# Pank4, 4'-phosphopantetheine phosphatase, Mus musculus

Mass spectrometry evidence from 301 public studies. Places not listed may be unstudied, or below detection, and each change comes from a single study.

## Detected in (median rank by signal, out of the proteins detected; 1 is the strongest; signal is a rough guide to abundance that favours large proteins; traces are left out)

• heart left ventricle	no. 950 of 4600 (4 studies, 460 to 1200)
• diaphragm	no. 1100 of 6100 (1 study)
• subcutaneous adipose tissue	no. 1600 of 8700 (1 study)
• rectus femoris muscle	no. 920 of 2700 (1 study)
• glomeruli	no. 1800 of 9700 (1 study)
• thalamus	no. 1700 of 8800 (1 study)
• soleus muscle	no. 1300 of 4800 (5 studies, 870 to 2200)
• NSC-34 cells	no. 1500 of 6300 (1 study)
• visceral adipose tissue	no. 1800 of 8700 (1 study)
• heart infarct border zone	no. 1100 of 2900 (1 study)
• pancreas	no. 1700 of 7400 (2 studies, 780 to 2700)
• triceps brachii muscle	no. 930 of 2000 (1 study)
• right ventricle	no. 1500 of 4900 (3 studies, 1300 to 1500)
• MIN6 cells	no. 1900 of 8300 (1 study)
• retina	no. 1400 of 4500 (9 studies, middle half 1200 to 2400)
• right atrium	no. 1600 of 5500 (2 studies, 1500 to 1700)
• intestine	no. 1900 of 8000 (1 study)
• left ventricle	no. 1500 of 4800 (5 studies, 890 to 1600)
• left atrium	no. 1600 of 5300 (2 studies, 1500 to 1700)
• tibialis anterior muscle	no. 1000 of 2000 (3 studies, 750 to 1600)
• reticulocytes	no. 1100 of 2500 (1 study)
• frontal cortex	no. 1700 of 5400 (2 studies, 590 to 2700)
• quadriceps muscle	no. 1300 of 3100 (3 studies, 1200 to 1600)
• midbrain	no. 1600 of 5100 (1 study)
• corpus callosum	no. 1700 of 5100 (2 studies, 1100 to 2300)
• liver sinusoidal endothelial cells	no. 1900 of 6500 (1 study)
• naive CD4+ T cells	no. 1500 of 4200 (2 studies, 1400 to 1700)
• heart	no. 1600 of 4200 (25 studies, middle half 1300 to 2000)
• skeletal muscle	no. 1500 of 3700 (12 studies, middle half 1000 to 1800)
• cortical astrocytes	no. 2000 of 6500 (1 study)
• fetal liver HSPCs	no. 1500 of 3800 (1 study)
• gastrocnemius muscle	no. 1500 of 3400 (5 studies, 820 to 1700)
• neural retina	no. 2000 of 6200 (2 studies, 1300 to 2800)
• cerebral cortex	no. 2200 of 6700 (6 studies, 1900 to 4300)
• cardiomyocytes	no. 2000 of 5800 (2 studies, 960 to 3100)
• muscle-tendon junction	no. 1600 of 3400 (1 study)
• cerebellum	no. 2100 of 6000 (6 studies, 1100 to 3100)
• brown adipose tissue	no. 2200 of 6000 (5 studies, 1800 to 3800)
• liver endothelial cells	no. 1800 of 4100 (1 study)
• round spermatids	no. 2300 of 6100 (2 studies)
• muscle	no. 1700 of 3500 (2 studies, 1200 to 2300)
• lung fibroblasts	no. 2500 of 7100 (1 study)
• cortical neurons	no. 2800 of 8600 (1 study)
• cortex	no. 2500 of 6700 (1 study)
• lens fiber cells	no. 1500 of 2400 (1 study)
• brain	no. 2400 of 6000 (24 studies, middle half 1900 to 2500)
• activated B cells	no. 2700 of 7800 (2 studies, 2100 to 3400)
• spermatocytes	no. 2600 of 7000 (1 study)
• N9 microglia	no. 2400 of 6300 (1 study)
• blood progenitor cells	no. 2800 of 8300 (1 study)
• hypothalamus	no. 2500 of 6300 (5 studies, 1700 to 3200)
• nucleus accumbens	no. 2300 of 5400 (1 study)
• hippocampus	no. 2200 of 5000 (25 studies, middle half 1800 to 2800)
• thoracic aorta	no. 2800 of 7900 (1 study)
• activated CD4+ T cells	no. 2200 of 4600 (2 studies, 2100 to 2300)
• B cells	no. 2700 of 6800 (2 studies, 2500 to 2900)
• spinal cord	no. 2400 of 5300 (2 studies, 2300 to 2600)
• striatum	no. 2600 of 5700 (7 studies, 1900 to 4100)
• neuroblastoma tumor	no. 3100 of 8200 (2 studies, 2700 to 3500)
• prefrontal cortex	no. 2600 of 5600 (4 studies, 2500 to 3100)
• embryo head	no. 3000 of 7400 (1 study)
• spermatogonia	no. 3200 of 7300 (1 study)
• spleen	no. 3400 of 8100 (7 studies, 1900 to 4300)
• testis	no. 3100 of 6600 (6 studies, 1500 to 4700)
• lung	no. 3200 of 7000 (9 studies, middle half 2600 to 3900)
• immortalized bone marrow-derived macrophages	no. 2700 of 4900 (1 study)
• glomerulus	no. 2800 of 5100 (2 studies, 2700 to 2900)
• kidney glomerulus	no. 3600 of 8800 (1 study)
• kidney	no. 3200 of 6600 (13 studies, middle half 3100 to 3800)
• pancreatic islets	no. 3600 of 8500 (2 studies, 2600 to 4700)
• GT1-7 cells	no. 2400 of 3700 (1 study)
• gonadal adipose tissue	no. 3200 of 6400 (1 study)
• Th2 cells	no. 3400 of 7200 (2 studies, 2700 to 4200)
• podocytes	no. 3500 of 7400 (1 study)
• sciatic nerve	no. 3300 of 6700 (4 studies, 1800 to 4700)
• forebrain	no. 3500 of 7600 (1 study)
• T-cell blasts	no. 2600 of 4100 (1 study)
• bone marrow	no. 3600 of 7600 (2 studies, 2900 to 4300)
• spleen B cells	no. 3200 of 5900 (2 studies, 2900 to 3500)
• nucleus pulposus	no. 2700 of 4300 (1 study)
• skin fibroblasts	no. 3100 of 5400 (1 study)
• B16-F10 cells	no. 3600 of 7400 (1 study)
• tendon	no. 2500 of 3600 (1 study)
• liver	no. 3400 of 6200 (29 studies, middle half 3000 to 4000)
• stomach	no. 3800 of 7700 (3 studies, 2900 to 4900)
• subcutaneous white adipose tissue	no. 3400 of 6100 (3 studies, 3200 to 5400)
• calvarial osteoblasts	no. 3000 of 4800 (1 study)
• thymus	no. 4000 of 7900 (2 studies, 3900 to 4000)
• large intestine	no. 3800 of 7300 (1 study)
• pericytes	no. 3200 of 5000 (1 study)
• anterior presomitic mesoderm	no. 3900 of 7500 (1 study)
• kidney tubules	no. 3500 of 6100 (2 studies, 3300 to 3800)
• colon epithelial cells	no. 4100 of 7700 (1 study)
• somites	no. 4100 of 7500 (1 study)
• IMG microglial cells	no. 4300 of 8100 (1 study)
• spinal cord stem cell cultures	no. 3400 of 4900 (1 study)
• embryonic stem cells	no. 4100 of 7200 (6 studies, 3000 to 5200)
• bone marrow-derived macrophages	no. 4300 of 7800 (3 studies, 2900 to 5200)
• posterior presomitic mesoderm	no. 4200 of 7400 (1 study)
• brain endothelial cells	no. 3600 of 5500 (3 studies, 1800 to 4200)
• gonadal white adipocytes	no. 4300 of 7600 (1 study)
• CD8+ T cells	no. 4200 of 7100 (6 studies, 1800 to 5000)
• cardiac outflow tract	no. 3900 of 6200 (1 study)
• CD4+ T cells	no. 4300 of 7400 (3 studies, 3900 to 5100)
• dorsal root ganglion	no. 4500 of 7900 (3 studies, 3500 to 5300)
• MH22a cells	no. 4100 of 6300 (1 study)
• primary neurons	no. 4900 of 9200 (1 study)
• spinal cord macrophages	no. 4700 of 8400 (1 study)
• embryonic fibroblasts	no. 4400 of 7300 (8 studies, middle half 3800 to 4900)
• small intestine	no. 4300 of 6900 (1 study)
• lymph node T cells	no. 4300 of 7000 (1 study)
• CGR8 cells	no. 4100 of 6000 (1 study)
• ML-1 cells	no. 4400 of 7000 (1 study)
• colon	no. 5100 of 9400 (2 studies, 4700 to 5500)
• primary myoblasts	no. 4100 of 6000 (1 study)
• ovary	no. 4500 of 6900 (2 studies, 3900 to 5100)
• BV-2 cells	no. 5000 of 8100 (1 study)
• microglia	no. 4800 of 7400 (3 studies, 3700 to 6600)
• jejunum	no. 5000 of 7600 (2 studies, 3700 to 6200)
• peritoneal macrophages	no. 4700 of 6800 (1 study)
• NIH-3T3 cells	no. 4700 of 6800 (1 study)
• hippocampal neurons	no. 5300 of 8000 (1 study)

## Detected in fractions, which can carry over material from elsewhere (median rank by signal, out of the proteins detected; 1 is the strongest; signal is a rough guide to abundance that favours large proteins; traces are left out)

• gastrocnemius muscle, soluble fraction	no. 360 of 4300 (1 study)
• heart left ventricle, soluble fraction	no. 920 of 3800 (1 study)
• retina photoreceptor segments, photoreceptor segments	no. 840 of 3000 (1 study)
• heart, membranes	no. 1400 of 4900 (1 study)
• cerebral cortex, synaptoneurosomes	no. 2300 of 8600 (1 study)

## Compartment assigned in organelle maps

• cytoplasm	liver

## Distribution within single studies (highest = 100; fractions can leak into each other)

• brain 100, kidney 68, liver 49
• skeletal muscle 100, heart 89, brain 72, lung 46, down to liver 23
• sciatic nerve 100, dorsal spinal cord 99, dorsal root ganglion 54, paw skin 34
• fractions of neural stem cells: cytosol 100, whole 64, nucleus 22

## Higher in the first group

• 4 weeks vs 1 week of age — brain of C57BL/6J mice — 2x (n=9)
• 72 h of epiblast-like cell induction vs untreated — mouse embryonic stem cells (E14TG2a) differentiated towards epiblast-like cells — 1.7x (n=4)
• differentiated enterocyte-like state (Wnt inhibition with IWP-2) vs crypt-like state (Wnt stimulation with CHIR99021) — mini-gut organoids grown from mouse Lgr5+ intestinal stem cells in Matrigel — 3.8x (n=3)
• differentiated (Wnt inhibition, IWP-2) vs crypt-like (Wnt stimulation, CHIR99021) — mini-gut organoids grown in Matrigel from mouse Lgr5+ intestinal stem cells — 3.9x (n=3)

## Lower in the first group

• LPS + IL-4 stimulation vs naive — primary B cells from mouse lymph nodes, activated in culture — 2.5x (n=3)
• activated vs naive — primary B cells from mouse lymph nodes — 2.2x (n=3)
• LPS and IL-4 (24 h) vs naive — CD19+ B cells sorted from lymph nodes of adult C57BL/6 mice — 1.5x (n=3)
• anti-IgM + anti-CD40 + IL-4 (40 h) vs naive — B cells purified from lymph nodes of adult C57BL/6 mice — 1.6x (n=3)
• wild-type C. rodentium-attached cells (6 dpi) vs uninfected — EpCAM+ colonic epithelial cells sorted from distal colon of C57BL/6 mice — 2x (n=3)
• CRM12 C. rodentium-attached cells (6 dpi) vs uninfected — EpCAM+ colonic epithelial cells sorted from distal colon of C57BL/6 mice — 1.9x (n=3)
• CYLD-deficient vs wild-type, day 3 of reprogramming — mouse embryonic fibroblasts and early iPSC colonies during reprogramming with Yamanaka factors — 1.8x (n=3)
• 48 h vs 0 h — mouse embryonic stem cell-derived gastruloids — 1.5x (n=3)
• 72 h vs 0 h — mouse embryonic stem cell-derived gastruloids — 1.6x (n=3)
• heterozygous Chchd10 mutant knock-in vs wild type — heart tissue of mice — 1.7x (n=4)
• cardiac-specific Cox10 knockout vs wild type — heart of young mice — 1.5x (n=5)
• wild-type Citrobacter rodentium infection vs uninfected — intestinal epithelial cells isolated from the colon of mice — 1.5x (n=2)
• hepatocyte Tsc1 knockout with RagA GTP vs wild type — livers of adult female mice after 24 h fasting — 1.3x (n=4)
• advanced NASH (fibrotic) vs normal — liver of mice — 2x (n=8)
• IL-4 vs untreated — cultured primary mouse mast cells — 1.9x (n=4)
• IgE and IL-4 vs untreated — cultured primary mouse mast cells — 2.3x (n=4)
• IL-4 and IL-33 vs untreated — cultured primary mouse mast cells — 1.9x (n=4)
• IgE, IL-4 and IL-33 vs untreated — cultured primary mouse mast cells — 2x (n=4)
• Pkp2 conditional knockout vs control — right ventricle of mice — 1.4x (n=5)

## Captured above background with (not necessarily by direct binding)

• LysoTag lysosome IP vs mock IP — anti-HA pull-downs from homozygous VPS35 D620N knock-in mouse embryonic fibroblasts — 12x (n=6)
• Anxa1-Cre APEX2 pull-down vs Cre-negative control, Lrrk2 G2019S vehicle — streptavidin pull-downs of APEX2-biotinylated proteins from the striatum of adult mice with Anxa1-Cre-targeted dopamine axons — quantified only in G2019S vehicle (n=3)

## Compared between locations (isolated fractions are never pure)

• isolated brain endothelial cells vs full brain tissue — Mus musculus — 2x lower (n=4)
• dorsal spinal cord vs dorsal root ganglia — Mus musculus — 1.8x higher (n=6)
• kidney vs brain — Mus musculus — 1.5x lower (n=2)
• kidney vs brain — Mus musculus — 1.6x lower (n=2)
• kidney vs liver, ZT10 — Mus musculus nuclear extract — 2x higher (n=3)
• left atrium vs left ventricle — heart tissue of mice — 1.5x lower (n=3)
• liver vs brain — Mus musculus — 2x lower (n=2)
• liver vs brain — Mus musculus — 1.7x lower (n=2)
• nucleus vs cytosol — mouse neural stem cells — 4.5x lower (n=4)
• outer nuclear layer vs photoreceptor segments, in control mice — Mus musculus — 1.8x lower (n=6)
• right atrium vs right ventricle — heart tissue of mice — 1.7x lower (n=3)

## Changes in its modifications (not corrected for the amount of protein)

• S15 phosphorylation (Q80YV4): pilocarpine-induced status epilepticus vs mock treatment, both 4 h after, diazepam given to both — hippocampus of adult male C57BL/6N mice — 1.5x higher (n=4)
• S63 phosphorylation (Q80YV4): 32 °C vs 37 °C, both in 350 mOsm/l medium — quiescent primary lung fibroblasts from mice, grown to confluence in culture — 2.2x lower (n=2)
• T406 phosphorylation (Q80YV4): TrkC D240A;D242A knock-in vs wild type — hippocampus of 4-week-old mice — 1.4x higher (n=4)